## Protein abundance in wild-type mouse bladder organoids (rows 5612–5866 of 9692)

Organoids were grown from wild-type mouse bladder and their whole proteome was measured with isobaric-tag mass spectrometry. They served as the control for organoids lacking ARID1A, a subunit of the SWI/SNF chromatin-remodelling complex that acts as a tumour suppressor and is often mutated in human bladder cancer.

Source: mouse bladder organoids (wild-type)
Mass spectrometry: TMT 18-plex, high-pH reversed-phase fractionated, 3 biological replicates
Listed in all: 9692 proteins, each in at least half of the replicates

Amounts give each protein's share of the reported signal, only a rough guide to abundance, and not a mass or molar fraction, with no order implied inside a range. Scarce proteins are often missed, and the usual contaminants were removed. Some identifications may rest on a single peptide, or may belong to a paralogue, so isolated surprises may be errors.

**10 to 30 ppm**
Gene	Name
2610301B20Rik	RIKEN cDNA 2610301B20 gene
2700097O09Rik	RIKEN cDNA 2700097O09 gene
6430548M08Rik	RIKEN cDNA 6430548M08 gene
Abca12	Glucosylceramide transporter ABCA12
Abcc3	ATP-binding cassette sub-family C member 3
Abhd10	Palmitoyl-protein thioesterase ABHD10, mitochondrial
Abi2	Abl interactor 2
Abraxas1	BRCA1-A complex subunit Abraxas 1
Acp5	Tartrate-resistant acid phosphatase type 5
Adat1	tRNA-specific adenosine deaminase 1
Adat2	tRNA-specific adenosine deaminase 2
Adck1	AarF domain-containing protein kinase 1
Adh1	Alcohol dehydrogenase 1
Ar	Androgen receptor
Arhgef28	Rho guanine nucleotide exchange factor 28
Arl6ip4	ADP-ribosylation factor-like protein 6-interacting protein 4
Arrdc1	Arrestin domain-containing protein 1
Asxl2	Putative Polycomb group protein ASXL2
Atp6v1g1	V-type proton ATPase subunit G 1
Atp8a1	Phospholipid-transporting ATPase
Atxn7l3b	Ataxin-7-like protein 3B
Bicra	BRD4-interacting chromatin-remodeling complex-associated protein
Bok	Bcl-2-related ovarian killer protein
Brd1	Bromodomain-containing protein 1
Brip1	Fanconi anemia group J protein homolog
C9orf72	Guanine nucleotide exchange factor C9orf72 homolog
Caap1	Caspase activity and apoptosis inhibitor 1
Castor2	Cytosolic arginine sensor for mTORC1 subunit 2
Cav2	Caveolin-2
Cblb	E3 ubiquitin-protein ligase CBL-B
Ccdc167	Coiled-coil domain-containing protein 167
Cd80	T-lymphocyte activation antigen CD80
Cdca8	Borealin
Cdkn2a	Cyclin-dependent kinase inhibitor 2A
Cerk	Ceramide kinase
Chac2	Putative glutathione-specific gamma-glutamylcyclotransferase 2
Clmn	Calmin
Clock	Circadian locomoter output cycles protein kaput
Cnot7	CCR4-NOT transcription complex subunit 7
Cntrob	Centrobin
Cox14	Cytochrome c oxidase assembly protein COX14
Cox19	Cytochrome c oxidase assembly protein COX19
Cr1l	Complement component receptor 1-like protein
Ctu2	Cytoplasmic tRNA 2-thiolation protein 2
Cuedc1	CUE domain-containing protein 1
Dapk1	Death-associated protein kinase 1
Dctpp1	dCTP pyrophosphatase 1
Ddx11	ATP-dependent DNA helicase DDX11
Ddx3y	ATP-dependent RNA helicase DDX3Y
Dennd5b	DENN domain-containing protein 5B
Derpc	Decreased expression in renal and prostate cancer protein
Dgkh	Diacylglycerol kinase eta
Dhrs13	Dehydrogenase/reductase SDR family member 13
Dmac2	Distal membrane-arm assembly complex protein 2
Dph1	2-(3-amino-3-carboxypropyl)histidine synthase subunit 1
Dpy19l1	Protein C-mannosyl-transferase DPY19L1
Dtd1	D-aminoacyl-tRNA deacylase 1
Dvl1	Segment polarity protein dishevelled homolog DVL-1
Dync2i1	Cytoplasmic dynein 2 intermediate chain 1
Ect2	Protein ECT2
Eef1akmt1	EEF1A lysine methyltransferase 1
Enpp1	Ectonucleotide pyrophosphatase/phosphodiesterase family member 1
Etnk1	Ethanolamine kinase 1
Fahd1	Oxaloacetate tautomerase FAHD1, mitochondrial
Fam76b	Protein FAM76B
Farp2	FERM, ARHGEF and pleckstrin domain-containing protein 2
Fastkd2	FAST kinase domain-containing protein 2, mitochondrial
Fbxl17	F-box/LRR-repeat protein 17
Fbxo9	F-box only protein 9
Fgd3	FYVE, RhoGEF and PH domain-containing protein 3
Fgfr2	Receptor protein-tyrosine kinase
Fiz1	Flt3-interacting zinc finger protein 1
Ftsj1	tRNA (cytidine(32)/guanosine(34)-2'-O)-methyltransferase
Fzd7	Frizzled-7
Fzr1	Fizzy-related protein homolog
Galnt4	Polypeptide N-acetylgalactosaminyltransferase 4
Gde1	Glycerophosphodiester phosphodiesterase 1
Gins1	DNA replication complex GINS protein PSF1
Gm50478	Predicted gene, 50478
Gorab	RAB6-interacting golgin
Gpat4	Glycerol-3-phosphate acyltransferase 4
Gpcpd1	Glycerophosphocholine phosphodiesterase GPCPD1
Gpn1	GPN-loop GTPase 1
Hebp2	Heme-binding protein 2
Helq	Helicase POLQ-like
Herpud1	Homocysteine-responsive endoplasmic reticulum-resident ubiquitin-like domain member 1 protein
Hexa	Beta-hexosaminidase subunit alpha
Hif1an	Hypoxia-inducible factor 1-alpha inhibitor
Hikeshi	Protein Hikeshi
Hmg20b	SWI/SNF-related matrix-associated actin-dependent regulator of chromatin subfamily E member 1-related
Hps6	BLOC-2 complex member HPS6
Iba57	Iron-sulfur cluster assembly factor IBA57, mitochondrial
Ift172	Intraflagellar transport protein 172 homolog
Il36g	Interleukin-36 gamma
Imp4	U3 small nucleolar ribonucleoprotein protein IMP4
Impact	Protein IMPACT
Iqce	IQ domain-containing protein E
Itpk1	Inositol-tetrakisphosphate 1-kinase
Jarid2	Protein Jumonji
Kbtbd11	Kelch repeat and BTB domain-containing protein 11
Kdm4c	Lysine-specific demethylase 4C
Klhl11	Kelch-like protein 11
Larp1b	La ribonucleoprotein domain family, member 1B
Lmbrd2	G-protein coupled receptor-associated protein LMBRD2
Lrrc1	Leucine-rich repeat-containing protein 1
Lyrm2	LYR motif-containing protein 2
Lztr1	Leucine-zipper-like transcriptional regulator 1
Mamld1	Mastermind-like domain-containing protein 1
Map3k2	Mitogen-activated protein kinase kinase kinase 2
Marveld2	MARVEL domain-containing protein 2
Med22	Mediator complex subunit 22
Men1	Menin
Mettl18	Histidine protein methyltransferase 1 homolog
Mfsd1	Lysosomal dipeptide transporter MFSD1
Mitd1	MIT domain-containing protein 1
Mlf2	Myeloid leukemia factor 2
Mllt3	Protein AF-9
Mpc2	Mitochondrial pyruvate carrier 2
Mpv17	Protein Mpv17
Mrpl42	Large ribosomal subunit protein mL42
Msrb2	Methionine-R-sulfoxide reductase B2, mitochondrial
Muc15	Mucin-15
Myo3a	Myosin-IIIa
Naf1	H/ACA ribonucleoprotein complex non-core subunit NAF1
Ndufa3	NADH dehydrogenase [ubiquinone] 1 alpha subcomplex subunit 3
Ndufaf5	Arginine-hydroxylase NDUFAF5, mitochondrial
Nepro	Nucleolus and neural progenitor protein
Nfatc3	Nuclear factor of activated T-cells c3 isoform IAL-Xa
Nol12	Nucleolar protein 12
Nqo2	Ribosyldihydronicotinamide dehydrogenase [quinone]
Nrip1	Nuclear receptor-interacting protein 1
Nsmce2	E3 SUMO-protein ligase NSE2
Nsun6	tRNA (cytosine(72)-C(5))-methyltransferase NSUN6
Nudt14	Uridine diphosphate glucose pyrophosphatase NUDT14
Nusap1	Nucleolar and spindle-associated protein 1
Obi1	ORC ubiquitin ligase 1
Orc5	Origin recognition complex subunit 5
Ormdl2	ORM1-like protein 2
Otud5	Deubiquitinating enzyme A
Paat	ATPase PAAT
Papolg	Poly(A) polymerase gamma
Paxip1	PAX-interacting protein 1
Pbx1	Pre-B-cell leukemia transcription factor 1
Pcbd2	4a-hydroxytetrahydrobiopterin dehydratase
Pdp1	[Pyruvate dehydrogenase [acetyl-transferring]]-phosphatase 1, mitochondrial
Pdp2	[Pyruvate dehydrogenase [acetyl-transferring]]-phosphatase 2, mitochondrial
Pdxp	Chronophin
Phlpp1	PH domain leucine-rich repeat-containing protein phosphatase 1
Phospho2	Pyridoxal phosphate phosphatase PHOSPHO2
Phrf1	PHD and RING finger domain-containing protein 1
Pigb	GPI alpha-1,2-mannosyltransferase 3
Pithd1	PITH domain-containing protein 1
Pitpnm3	Membrane-associated phosphatidylinositol transfer protein 3
Pla2g4f	Cytosolic phospholipase A2 zeta
Plau	Urokinase-type plasminogen activator
Pms2	Mismatch repair endonuclease PMS2
Pou2f1	POU domain protein
Ppp1r26	Protein phosphatase 1 regulatory subunit 26
Ppp6r2	Serine/threonine-protein phosphatase 6 regulatory subunit 2
Prkx	cAMP-dependent protein kinase catalytic subunit PRKX
Prmt9	Protein arginine N-methyltransferase 9
Psmc3ip	Homologous-pairing protein 2 homolog
Ptcd1	Pentatricopeptide repeat-containing protein 1, mitochondrial
Ptprs	Receptor-type tyrosine-protein phosphatase S
Pxdc1	PX domain-containing protein 1
R3hdm2	R3H domain-containing protein 2
Rab12	Ras-related protein Rab-12
Rad1	Cell cycle checkpoint protein RAD1
Rad54l2	Helicase ARIP4
Ramac	RNA guanine-N7 methyltransferase activating subunit
Rap1a	Ras-related protein Rap-1A
Rapgefl1	Rap guanine nucleotide exchange factor-like 1
Rassf5	Ras association domain-containing protein 5
Rbfa	Putative ribosome-binding factor A, mitochondrial
Rbfox2	RNA binding protein fox-1 homolog 2
Recql5	ATP-dependent DNA helicase Q5
Rfx3	Transcription factor RFX3
Rhbdf1	Inactive rhomboid protein 1
Rpp40	Ribonuclease P protein subunit p40
Rpusd1	RNA pseudouridylate synthase domain-containing protein 1
Rpusd4	Pseudouridylate synthase RPUSD4, mitochondrial
Rttn	Rotatin
Saraf	Store-operated calcium entry-associated regulatory factor
Saysd1	SAYSvFN domain-containing protein 1
Selenos	Selenoprotein S
Senp7	Sentrin-specific protease 7
Serinc1	Serine incorporator 1
Serpinb9b	R86
Sgpp1	Sphingosine-1-phosphate phosphatase 1
Shq1	Protein SHQ1 homolog
Shroom4	Protein Shroom4
Sirt5	NAD-dependent protein deacylase sirtuin-5, mitochondrial
Slc20a1	Sodium-dependent phosphate transporter 1
Slc25a35	Solute carrier family 25 member 35
Slc35a4	Probable UDP-sugar transporter protein SLC35A4
Smad3	Mothers against decapentaplegic homolog 3
Smg5	Nonsense-mediated mRNA decay factor SMG5
Smpd1	Sphingomyelin phosphodiesterase
Smug1	Single-strand selective monofunctional uracil DNA glycosylase
Snip1	Smad nuclear-interacting protein 1
Socs6	Suppressor of cytokine signaling 6
Spout1	28S rRNA (uridine-N(3))-methyltransferase
Sqstm1	Sequestosome-1
Srd5a1	3-oxo-5-alpha-steroid 4-dehydrogenase
Srgap3	SLIT-ROBO Rho GTPase-activating protein 3
Ssxb9	Synovial sarcoma, X member B9
Steap2	Metalloreductase STEAP2
Steap3	Metalloreductase STEAP3
Surf2	Surfeit locus protein 2
Syf2	Pre-mRNA-splicing factor SYF2
Tango2	Transport and Golgi organization 2 homolog
Tbc1d8	TBC1 domain family member 8
Telo2	Telomere length regulation protein TEL2 homolog
Terf2ip	Telomeric repeat-binding factor 2-interacting protein 1
Tfpi2	Tissue factor pathway inhibitor 2
Thap12	52 kDa repressor of the inhibitor of the protein kinase
Timm17b	Mitochondrial import inner membrane translocase subunit Tim17-B
Tlk1	Serine/threonine-protein kinase tousled-like 1
Tmcc1	Transmembrane and coiled-coil domains protein 1
Tmem106b	Transmembrane protein 106B
Tmem115	Transmembrane protein 115
Tmem59	Transmembrane protein 59
Tmem70	Transmembrane protein 70, mitochondrial
Tmem79	Transmembrane protein 79
Tor3a	Torsin-3A
Tp53	Cellular tumor antigen p53
Tprn	Taperin
Traf3ip2	E3 ubiquitin ligase TRAF3IP2
Trafd1	TRAF-type zinc finger domain-containing protein 1
Trappc6b	Trafficking protein particle complex subunit 6B
Trim65	E3 ubiquitin-protein ligase TRIM65
Trit1	tRNA dimethylallyltransferase
Trmt44	Probable tRNA (uracil-O(2)-)-methyltransferase
Trpm7	Transient receptor potential cation channel subfamily M member 7
Ttc5	Tetratricopeptide repeat protein 5
Tubgcp6	Gamma-tubulin complex component 6
Uba7	Ubiquitin-like modifier-activating enzyme 7
Unc13b	Protein unc-13 homolog B
Unk	RING finger protein unkempt homolog
Upk3bl	Uroplakin 3B-like
Usp22	Ubiquitin carboxyl-terminal hydrolase 22
Uxs1	UDP-glucuronic acid decarboxylase 1
Wars2	Tryptophan--tRNA ligase, mitochondrial
Washc3	Coiled-coil domain-containing protein 53
Xpc	DNA repair protein complementing XP-C cells homolog
Ythdf1	YTH domain-containing family protein 1
Zbed6	Zinc finger BED domain-containing protein 6
Zbtb8os	Protein archease
Zdhhc20	Palmitoyltransferase ZDHHC20
Zfp362	Zinc finger protein 362
Zfp91	E3 ubiquitin-protein ligase ZFP91
Znf318	Zinc finger protein 318
Znf428	Zinc finger protein 428
Znf516	Zinc finger protein 516
Znrf2	E3 ubiquitin-protein ligase ZNRF2